# Purple acid phosphatase (Os01g0776600), Oryza sativa

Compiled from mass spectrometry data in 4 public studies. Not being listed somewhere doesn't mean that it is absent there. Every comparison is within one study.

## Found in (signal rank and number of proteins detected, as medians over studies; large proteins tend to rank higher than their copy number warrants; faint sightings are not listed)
* seedling | #1800 of 4200 (1 study)
* seed | #2800 of 6000 (1 study)
* leaf | #4000 of 7500 (3 studies, 3400 to 4100)